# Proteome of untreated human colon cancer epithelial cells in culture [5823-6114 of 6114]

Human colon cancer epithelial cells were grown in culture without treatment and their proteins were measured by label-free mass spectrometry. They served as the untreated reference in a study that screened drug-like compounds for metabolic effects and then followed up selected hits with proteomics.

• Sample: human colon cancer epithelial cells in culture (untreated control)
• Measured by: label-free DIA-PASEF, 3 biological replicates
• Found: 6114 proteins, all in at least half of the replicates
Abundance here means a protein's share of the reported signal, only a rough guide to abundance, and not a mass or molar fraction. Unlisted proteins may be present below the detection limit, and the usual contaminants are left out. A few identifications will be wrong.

5823. Transport and Golgi organization protein 6 homolog (TANGO6)  6.7 ppm
5824. Phosphatidylserine decarboxylase proenzyme, mitochondrial (PISD)  6.7 ppm
5825. Bifunctional peptidase and (3S)-lysyl hydroxylase JMJD7 (JMJD7)  6.7 ppm
5826. Methylthioribose-1-phosphate isomerase (MRI1)  6.7 ppm
5827. Pancreatic progenitor cell differentiation and proliferation factor (PPDPF)  6.6 ppm
5828. Centrobin (CNTROB)  6.6 ppm
5829. Serine/threonine-protein kinase Nek4 (NEK4)  6.6 ppm
5830. Interferon-related developmental regulator 1 (IFRD1)  6.6 ppm
5831. Protein ILRUN (ILRUN)  6.6 ppm
5832. Structure-specific endonuclease subunit MUS81 (MUS81)  6.6 ppm
5833. Coiled-coil domain-containing protein 174 (CCDC174)  6.6 ppm
5834. Vesicle-associated membrane protein 8 (VAMP8)  6.6 ppm
5835. Dual specificity protein kinase CLK1 (CLK1)  6.6 ppm
5836. Poly [ADP-ribose] polymerase tankyrase-1 (TNKS)  6.5 ppm
5837. Microtubule-associated protein 1A (MAP1A)  6.5 ppm
5838. Zinc finger protein 324A (ZNF324)  6.5 ppm
5839. Trafficking protein particle complex subunit 6B (TRAPPC6B)  6.4 ppm
5840. Nuclear receptor coactivator 6 (NCOA6)  6.4 ppm
5841. Protein PRR14L (PRR14L)  6.4 ppm
5842. Disintegrin and metalloproteinase domain-containing protein 17 (ADAM17)  6.4 ppm
5843. TATA box-binding protein-associated factor RNA polymerase I subunit A (TAF1A)  6.4 ppm
5844. Myocardin-related transcription factor A (MRTFA)  6.4 ppm
5845. Zinc finger protein with KRAB and SCAN domains 3 (ZKSCAN3)  6.4 ppm
5846. Nectin-3 (NECTIN3)  6.4 ppm
5847. Choline dehydrogenase, mitochondrial (CHDH)  6.3 ppm
5848. Thrombospondin-1 (THBS1)  6.3 ppm
5849. FERM, ARHGEF and pleckstrin domain-containing protein 1 (FARP1)  6.3 ppm
5850. Four and a half LIM domains protein 3 (FHL3)  6.3 ppm
5851. TGF-beta-activated kinase 1 and MAP3K7-binding protein 3 (TAB3)  6.3 ppm
5852. Inositol hexakisphosphate kinase 1 (IP6K1)  6.3 ppm
5853. Checkpoint protein HUS1 (HUS1)  6.3 ppm
5854. Golgin subfamily A member 5 (GOLGA5)  6.3 ppm
5855. Ral GTPase-activating protein subunit alpha-1 (RALGAPA1)  6.3 ppm
5856. [F-actin]-monooxygenase MICAL1 (MICAL1)  6.3 ppm
5857. F-box only protein 4 (FBXO4)  6.3 ppm
5858. Angiomotin-like protein 2 (AMOTL2)  6.3 ppm
5859. Protein DENND6A (DENND6A)  6.3 ppm
5860. Transcription factor E2F6 (E2F6)  6.3 ppm
5861. Protein FAM199X (FAM199X)  6.2 ppm
5862. Cordon-bleu protein-like 1 (COBLL1)  6.2 ppm
5863. Beta/gamma crystallin domain-containing protein 2 (CRYBG2)  6.2 ppm
5864. NEDD4-binding protein 2-like 2 (N4BP2L2)  6.2 ppm
5865. MPN domain-containing protein (MPND)  6.2 ppm
5866. Trinucleotide repeat-containing gene 6C protein (TNRC6C)  6.2 ppm
5867. Proline/serine-rich coiled-coil protein 1 (PSRC1)  6.2 ppm
5868. Serine protease FAM111A (FAM111A)  6.2 ppm
5869. BRCA1-associated RING domain protein 1 (BARD1)  6.1 ppm
5870. Histone-lysine N-methyltransferase SUV39H2 (SUV39H2)  6.1 ppm
5871. Protein argonaute-3 (AGO3)  6.1 ppm
5872. 1-phosphatidylinositol 4,5-bisphosphate phosphodiesterase beta-4 (PLCB4)  6.1 ppm
5873. DnaJ homolog subfamily C member 16 (DNAJC16)  6.1 ppm
5874. Zinc fingers and homeoboxes protein 3 (ZHX3)  6.1 ppm
5875. Fructosamine-3-kinase (FN3K)  6.1 ppm
5876. Fanconi anemia group J protein (BRIP1)  6.1 ppm
5877. Intraflagellar transport protein 46 homolog (IFT46)  6 ppm
5878. 2-oxoadipate dehydrogenase complex component E1 (DHTKD1)  6 ppm
5879. Zinc finger protein 668 (ZNF668)  6 ppm
5880. Myotubularin-related protein 9 (MTMR9)  6 ppm
5881. Leucine-zipper-like transcriptional regulator 1 (LZTR1)  6 ppm
5882. Amyloid-beta A4 precursor protein-binding family A member 3 (APBA3)  6 ppm
5883. [F-actin]-monooxygenase MICAL2 (MICAL2)  6 ppm
5884. Nuclear factor 1 X-type (NFIX)  6 ppm
5885. Queuosine-tRNA galactosyltransferase (B3GNTL1)  6 ppm
5886. Torsin-4A (TOR4A)  6 ppm
5887. Cytosolic carboxypeptidase 1 (AGTPBP1)  5.9 ppm
5888. Histone-lysine N-methyltransferase 2D (KMT2D)  5.9 ppm
5889. Ubiquinone biosynthesis monooxygenase COQ6, mitochondrial (COQ6)  5.9 ppm
5890. Cell adhesion molecule 4 (CADM4)  5.9 ppm
5891. PWWP domain-containing protein 2A (PWWP2A)  5.9 ppm
5892. Actin remodeling regulator NHS (NHS)  5.8 ppm
5893. LisH domain-containing protein ARMC9 (ARMC9)  5.8 ppm
5894. Receptor-type tyrosine-protein phosphatase S (PTPRS)  5.8 ppm
5895. Collagen alpha-2(VI) chain (COL6A2)  5.8 ppm
5896. Ral GTPase-activating protein subunit beta (RALGAPB)  5.8 ppm
5897. Meiosis regulator and mRNA stability factor 1 (MARF1)  5.8 ppm
5898. Kin of IRRE-like protein 1 (KIRREL1)  5.8 ppm
5899. Centrosome-associated protein CEP250 (CEP250)  5.8 ppm
5900. Ras-specific guanine nucleotide-releasing factor RalGPS2 (RALGPS2)  5.8 ppm
5901. AP-1 complex subunit sigma-2 (AP1S2)  5.8 ppm
5902. Protein FAM117A (FAM117A)  5.8 ppm
5903. Endoplasmic reticulum-Golgi intermediate compartment protein 3 (ERGIC3)  5.8 ppm
5904. Tubulin polyglutamylase complex subunit 1 (TPGS1)  5.7 ppm
5905. FERM domain-containing protein 5 (FRMD5)  5.7 ppm
5906. Phosphatidylinositol 4-kinase type 2-beta (PI4K2B)  5.7 ppm
5907. Methylenetetrahydrofolate reductase (NADPH) (MTHFR)  5.7 ppm
5908. Protein S100-A9 (S100A9)  5.7 ppm
5909. Peroxisomal ATPase PEX6 (PEX6)  5.7 ppm
5910. Protein sprouty homolog 4 (SPRY4)  5.6 ppm
5911. AP-4 complex subunit sigma-1 (AP4S1)  5.6 ppm
5912. Protein zer-1 homolog (ZER1)  5.6 ppm
5913. SWI/SNF-related matrix-associated actin-dependent regulator of chromatin subfamily E member 1-related (HMG20B)  5.6 ppm
5914. DNA excision repair protein ERCC-5 (ERCC5)  5.6 ppm
5915. Chromodomain-helicase-DNA-binding protein 9 (CHD9)  5.6 ppm
5916. Mis18-binding protein 1 (MIS18BP1)  5.6 ppm
5917. Cytosolic phospholipase A2 (PLA2G4A)  5.6 ppm
5918. Pannexin-1 (PANX1)  5.5 ppm
5919. E3 ubiquitin-protein ligase DTX3L (DTX3L)  5.5 ppm
5920. Tyrosine-protein kinase Tec (TEC)  5.5 ppm
5921. Syntaxin-5 (STX5)  5.5 ppm
5922. Scm-like with four MBT domains protein 1 (SFMBT1)  5.5 ppm
5923. StAR-related lipid transfer protein 5 (STARD5)  5.5 ppm
5924. Dolichyl-phosphate beta-glucosyltransferase (ALG5)  5.5 ppm
5925. Protein AMN1 homolog (AMN1)  5.5 ppm
5926. Protein FAM83B (FAM83B)  5.5 ppm
5927. RE1-silencing transcription factor (REST)  5.5 ppm
5928. MOB kinase activator 2 (MOB2)  5.4 ppm
5929. Growth hormone-inducible transmembrane protein (GHITM)  5.4 ppm
5930. EPM2A-interacting protein 1 (EPM2AIP1)  5.4 ppm
5931. Homocysteine-responsive endoplasmic reticulum-resident ubiquitin-like domain member 1 protein (HERPUD1)  5.4 ppm
5932. Mitogen-activated protein kinase kinase kinase 21 (MAP3K21)  5.4 ppm
5933. G-protein-signaling modulator 2 (GPSM2)  5.4 ppm
5934. Probable E3 ubiquitin-protein ligase HERC1 (HERC1)  5.3 ppm
5935. Actin-binding LIM protein 2 (ABLIM2)  5.3 ppm
5936. Kinase suppressor of Ras 1 (KSR1)  5.3 ppm
5937. Aminoacylase-1 (ACY1)  5.3 ppm
5938. PHD finger protein 1 (PHF1)  5.3 ppm
5939. MRN complex-interacting protein (MRNIP)  5.3 ppm
5940. Mdm2-binding protein (MTBP)  5.2 ppm
5941. DNA replication factor Cdt1 (CDT1)  5.2 ppm
5942. ER lumen protein-retaining receptor 2 (KDELR2)  5.2 ppm
5943. Regulatory factor X-associated protein (RFXAP)  5.2 ppm
5944. Histone deacetylase complex subunit SAP130 (SAP130)  5.2 ppm
5945. Retinoic acid receptor gamma (RARG)  5.2 ppm
5946. Phosphatidate phosphatase LPIN1 (LPIN1)  5.2 ppm
5947. Tetratricopeptide repeat protein 33 (TTC33)  5.2 ppm
5948. Protein unc-13 homolog B (UNC13B)  5.2 ppm
5949. Insulin receptor substrate 2 (IRS2)  5.1 ppm
5950. 7-methylguanosine phosphate-specific 5'-nucleotidase (NT5C3B)  5.1 ppm
5951. Arf-GAP with Rho-GAP domain, ANK repeat and PH domain-containing protein 3 (ARAP3)  5.1 ppm
5952. Ubiquitin-conjugating enzyme E2 E2 (UBE2E2)  5.1 ppm
5953. Transcription factor RelB (RELB)  5.1 ppm
5954. E3 ubiquitin-protein ligase RNF168 (RNF168)  5.1 ppm
5955. Polycomb group protein ASXL1 (ASXL1)  5.1 ppm
5956. Complexin-1 (CPLX1)  5 ppm
5957. TBC1 domain family member 22A (TBC1D22A)  5 ppm
5958. NLR family member X1 (NLRX1)  5 ppm
5959. Partitioning defective 6 homolog gamma (PARD6G)  5 ppm
5960. Transmembrane protein 102 (TMEM102)  5 ppm
5961. Ubinuclein-2 (UBN2)  5 ppm
5962. Hepatocyte growth factor receptor (MET)  5 ppm
5963. Structure-specific endonuclease subunit SLX4 (SLX4)  5 ppm
5964. Cytoskeleton-associated protein 2-like (CKAP2L)  4.9 ppm
5965. Peroxidasin homolog (PXDN)  4.9 ppm
5966. Ubiquitin-like-conjugating enzyme ATG10 (ATG10)  4.9 ppm
5967. Zinc finger protein 618 (ZNF618)  4.9 ppm
5968. Prostasin (PRSS8)  4.9 ppm
5969. Tetratricopeptide repeat protein 12 (TTC12)  4.8 ppm
5970. Growth hormone-regulated TBC protein 1 (GRTP1)  4.8 ppm
5971. Glucoside xylosyltransferase 1 (GXYLT1)  4.8 ppm
5972. Zinc finger FYVE domain-containing protein 9 (ZFYVE9)  4.8 ppm
5973. RAB6-interacting golgin (GORAB)  4.8 ppm
5974. Amyloid protein-binding protein 2 (APPBP2)  4.8 ppm
5975. Winged helix repair factor 1 (WHR1)  4.8 ppm
5976. Nck-associated protein 5-like (NCKAP5L)  4.8 ppm
5977. Chromatin-remodeling ATPase INO80 (INO80)  4.8 ppm
5978. Chloride channel CLIC-like protein 1 (CLCC1)  4.7 ppm
5979. Centromere protein K (CENPK)  4.7 ppm
5980. DNA-directed RNA polymerase II subunit GRINL1A (POLR2M)  4.7 ppm
5981. Kelch-like protein 22 (KLHL22)  4.7 ppm
5982. Rho GTPase-activating protein 32 (ARHGAP32)  4.6 ppm
5983. TBC1 domain family member 14 (TBC1D14)  4.6 ppm
5984. Growth factor receptor-bound protein 10 (GRB10)  4.6 ppm
5985. Fanconi anemia core complex-associated protein 100 (FAAP100)  4.6 ppm
5986. Serine/threonine-protein phosphatase 2B catalytic subunit gamma isoform (PPP3CC)  4.5 ppm
5987. Centrosomal protein of 63 kDa (CEP63)  4.5 ppm
5988. Receptor-type tyrosine-protein phosphatase eta (PTPRJ)  4.5 ppm
5989. Receptor-type tyrosine-protein phosphatase epsilon (PTPRE)  4.5 ppm
5990. Follistatin-related protein 1 (FSTL1)  4.4 ppm
5991. Haloacid dehalogenase-like hydrolase domain-containing protein 2 (HDHD2)  4.4 ppm
5992. Metal transporter CNNM4 (CNNM4)  4.4 ppm
5993. Probable splicing factor YJU2B (YJU2B)  4.4 ppm
5994. Dedicator of cytokinesis protein 9 (DOCK9)  4.4 ppm
5995. Protein PMS2CL (PMS2CL)  4.4 ppm
5996. PHD finger protein 19 (PHF19)  4.4 ppm
5997. Caspase-9 (CASP9)  4.3 ppm
5998. Bromo adjacent homology domain-containing 1 protein (BAHD1)  4.3 ppm
5999. Bifunctional 3'-5' exonuclease/ATP-dependent helicase WRN (WRN)  4.3 ppm
6000. Angiomotin-like protein 1 (AMOTL1)  4.3 ppm
6001. Double-stranded RNA-specific editase 1 (ADARB1)  4.3 ppm
6002. Histone-lysine N-methyltransferase SETD5 (SETD5)  4.2 ppm
6003. Mitogen-activated protein kinase kinase kinase 4 (MAP3K4)  4.2 ppm
6004. NAD-dependent protein deacylase sirtuin-6 (SIRT6)  4.2 ppm
6005. Histone-lysine N-methyltransferase, H3 lysine-79 specific (DOT1L)  4.2 ppm
6006. Probable methyltransferase-like protein 25 (METTL25)  4.2 ppm
6007. Gamma-tubulin complex component 5 (TUBGCP5)  4.2 ppm
6008. Ski-like protein (SKIL)  4.2 ppm
6009. C-Jun-amino-terminal kinase-interacting protein 3 (MAPK8IP3)  4.2 ppm
6010. GDP-fucose protein O-fucosyltransferase 4 (FUT11)  4.1 ppm
6011. Endoplasmic reticulum membrane protein complex subunit 7 (EMC7)  4.1 ppm
6012. Anthrax toxin receptor 1 (ANTXR1)  4.1 ppm
6013. E3 ubiquitin-protein ligase RNF123 (RNF123)  4.1 ppm
6014. Methyl-CpG-binding domain protein 4 (MBD4)  4 ppm
6015. Regulator of nonsense transcripts 3A (UPF3A)  4 ppm
6016. ETS domain-containing protein Elk-1 (ELK1)  4 ppm
6017. Ras association domain-containing protein 1 (RASSF1)  4 ppm
6018. Trichoplein keratin filament-binding protein (TCHP)  4 ppm
6019. GEM-interacting protein (GMIP)  4 ppm
6020. Zinc finger TRAF-type-containing protein 1 (ZFTRAF1)  4 ppm
6021. PHD finger protein 20 (PHF20)  4 ppm
6022. Mitogen-activated protein kinase kinase kinase kinase 2 (MAP4K2)  4 ppm
6023. Ankyrin repeat domain-containing protein 54 (ANKRD54)  4 ppm
6024. Kinase D-interacting substrate of 220 kDa (KIDINS220)  4 ppm
6025. RasGAP-activating-like protein 1 (RASAL1)  3.9 ppm
6026. KICSTOR complex protein ITFG2 (ITFG2)  3.9 ppm
6027. Pleckstrin homology domain-containing family G member 5 (PLEKHG5)  3.9 ppm
6028. Ran-binding protein 6 (RANBP6)  3.9 ppm
6029. Serine/threonine/tyrosine-interacting protein (STYX)  3.8 ppm
6030. Zinc finger and BTB domain-containing protein 20 (ZBTB20)  3.8 ppm
6031. TBC domain-containing protein kinase-like protein (TBCK)  3.8 ppm
6032. Zinc finger protein 184 (ZNF184)  3.8 ppm
6033. Centrosome-associated protein 350 (CEP350)  3.8 ppm
6034. Apoptosis-stimulating of p53 protein 1 (PPP1R13B)  3.7 ppm
6035. G patch domain-containing protein 2-like (GPATCH2L)  3.7 ppm
6036. WD repeat-containing protein 35 (WDR35)  3.7 ppm
6037. Transforming growth factor beta-1-induced transcript 1 protein (TGFB1I1)  3.7 ppm
6038. Ubiquitin carboxyl-terminal hydrolase 38 (USP38)  3.7 ppm
6039. AMSH-like protease (STAMBPL1)  3.7 ppm
6040. Pre-mRNA-processing factor 40 homolog B (PRPF40B)  3.7 ppm
6041. X-linked retinitis pigmentosa GTPase regulator (RPGR)  3.6 ppm
6042. Neurogenic locus notch homolog protein 1 (NOTCH1)  3.6 ppm
6043. Bromodomain and WD repeat-containing protein 1 (BRWD1)  3.6 ppm
6044. Zinc finger protein 516 (ZNF516)  3.6 ppm
6045. COMM domain-containing protein 10 (COMMD10)  3.6 ppm
6046. Lysine-specific demethylase 6A (KDM6A)  3.5 ppm
6047. Gamma-tubulin complex component 6 (TUBGCP6)  3.5 ppm
6048. Diacylglycerol kinase delta (DGKD)  3.5 ppm
6049. Protein phosphatase 1 regulatory subunit 29 (ELFN2)  3.5 ppm
6050. Zinc finger protein 440 (ZNF440)  3.5 ppm
6051. Ras GTPase-activating protein 2 (RASA2)  3.4 ppm
6052. Hamartin (TSC1)  3.4 ppm
6053. AF4/FMR2 family member 1 (AFF1)  3.4 ppm
6054. Rab GTPase-binding effector protein 2 (RABEP2)  3.4 ppm
6055. Tribbles homolog 3 (TRIB3)  3.4 ppm
6056. Ras association domain-containing protein 2 (RASSF2)  3.4 ppm
6057. Pleckstrin homology domain-containing family N member 1 (PLEKHN1)  3.3 ppm
6058. B-cell CLL/lymphoma 7 protein family member A (BCL7A)  3.3 ppm
6059. Protein PIMREG (PIMREG)  3.2 ppm
6060. Citron Rho-interacting kinase (CIT)  3.2 ppm
6061. Trinucleotide repeat-containing gene 18 protein (TNRC18)  3.2 ppm
6062. Protein SLX4IP (SLX4IP)  3.2 ppm
6063. Receptor-type tyrosine-protein phosphatase F (PTPRF)  3.2 ppm
6064. Ectopic P granules protein 5 homolog (EPG5)  3.2 ppm
6065. Regulator of G-protein signaling 3 (RGS3)  3.2 ppm
6066. Transcription factor SOX-13 (SOX13)  3.1 ppm
6067. N-lysine methyltransferase KMT5A (KMT5A)  3.1 ppm
6068. Uncharacterized protein C6orf132 (C6orf132)  3.1 ppm
6069. DEP domain-containing protein 1B (DEPDC1B)  3 ppm
6070. Triacylglycerol hydrolase DDHD2 (DDHD2)  3 ppm
6071. Protein unc-13 homolog D (UNC13D)  3 ppm
6072. Voltage-dependent calcium channel beta subunit-associated regulatory protein (CBARP)  3 ppm
6073. Mitogen-activated protein kinase kinase kinase 6 (MAP3K6)  3 ppm
6074. Membrane-associated guanylate kinase, WW and PDZ domain-containing protein 3 (MAGI3)  2.9 ppm
6075. Pleckstrin homology domain-containing family F member 2 (PLEKHF2)  2.9 ppm
6076. Actin-binding protein IPP (IPP)  2.9 ppm
6077. Zinc finger protein 121 (ZNF121)  2.9 ppm
6078. Zinc finger ZZ-type and EF-hand domain-containing protein 1 (ZZEF1)  2.8 ppm
6079. DDB1- and CUL4-associated factor 10 (DCAF10)  2.7 ppm
6080. RPA-related protein RADX (RADX)  2.6 ppm
6081. Lysine-specific demethylase 5A (KDM5A)  2.6 ppm
6082. Centrosomal protein of 112 kDa (CEP112)  2.5 ppm
6083. BTB/POZ domain-containing protein KCTD3 (KCTD3)  2.5 ppm
6084. TNFAIP3-interacting protein 2 (TNIP2)  2.4 ppm
6085. Glucocorticoid-induced transcript 1 protein (GLCCI1)  2.4 ppm
6086. Rho GTPase-activating protein 45 (ARHGAP45)  2.4 ppm
6087. Trimeric intracellular cation channel type B (TMEM38B)  2.3 ppm
6088. Jouberin (AHI1)  2.3 ppm
6089. BICD family-like cargo adapter 2 (BICDL2)  2.2 ppm
6090. Cyclin-A2 (CCNA2)  2.1 ppm
6091. Cryptochrome-1 (CRY1)  2 ppm
6092. Transmembrane protein 237 (TMEM237)  2 ppm
6093. Sterile alpha motif domain-containing protein 9 (SAMD9)  2 ppm
6094. Microtubule-associated serine/threonine-protein kinase 2 (MAST2)  1.9 ppm
6095. Thioredoxin domain-containing protein 15 (TXNDC15)  1.9 ppm
6096. Zinc finger protein 711 (ZNF711)  1.9 ppm
6097. Immunoglobulin superfamily member 3 (IGSF3)  1.8 ppm
6098. Actin-binding LIM protein 3 (ABLIM3)  1.8 ppm
6099. G-protein coupled receptor-associated sorting protein 2 (GPRASP2)  1.7 ppm
6100. Zinc finger protein 286A (ZNF286A)  1.7 ppm
6101. Uncharacterized protein C15orf39 (C15orf39)  1.7 ppm
6102. TNF receptor-associated factor 4 (TRAF4)  1.6 ppm
6103. Tubulointerstitial nephritis antigen-like (TINAGL1)  1.5 ppm
6104. Zinc finger and BTB domain-containing protein 4 (ZBTB4)  1.4 ppm
6105. Zinc finger protein ZFPM1 (ZFPM1)  1.4 ppm
6106. ETS translocation variant 3 (ETV3)  1.3 ppm
6107. Elongin BC and Polycomb repressive complex 2-associated protein (EPOP)  1.2 ppm
6108. Nebulette (NEBL)  1.2 ppm
6109. Zinc finger protein 7 (ZNF7)  1.1 ppm
6110. RING finger and CHY zinc finger domain-containing protein 1 (RCHY1)  1.1 ppm
6111. Kelch-like protein 11 (KLHL11)  0.97 ppm
6112. BTB/POZ domain-containing adapter for CUL3-mediated RhoA degradation protein 2 (TNFAIP1)  0.95 ppm
6113. Zinc finger MYND domain-containing protein 11 (ZMYND11)  0.93 ppm
6114. Intraflagellar transport protein 140 homolog (IFT140)  0.89 ppm